**hoxW – [NiFe] hydrogenase (HoxH-specific) C-terminal protease, Cupriavidus necator**

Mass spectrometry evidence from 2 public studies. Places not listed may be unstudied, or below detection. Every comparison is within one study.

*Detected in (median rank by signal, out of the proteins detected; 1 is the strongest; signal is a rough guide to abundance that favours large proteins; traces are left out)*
- cultured cells — #420 of 3100 (2 studies, 220 to 620)

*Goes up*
- Cupriavidus necator H16 strain 2071 autotrophic cultures; 5% CO2 vs 0.05% CO2: 2.6× (n=3)

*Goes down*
- Cupriavidus necator H16 cells from substrate-limited chemostats; dilution rate 0.25 per h vs 0.05 per h, both fructose-limited: 3.3× (n=4)